Irx5 (Iroquois-class homeodomain protein IRX-5), Mus musculus

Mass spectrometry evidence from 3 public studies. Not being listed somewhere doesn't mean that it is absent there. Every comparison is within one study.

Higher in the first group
* allograft tumors of mouse melanoma cells grown in C57BL/6 mice; Ndufs4 knockout vs non-targeting control: 1.9× (n=4)

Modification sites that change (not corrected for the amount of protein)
* S236 phosphorylation (Q9JKQ4): mouse 3T3-L1 adipocytes differentiated in culture; chronic insulin vs untreated, both insulin-stimulated: 1.7× higher (n=4)
* S273 phosphorylation (Q9JKQ4): ULK1/ULK2 double knockout mouse embryonic fibroblasts; HBSS starvation (1 h) vs fed DMEM, in ULK1-re-expressing cells: 1.9× lower (n=5)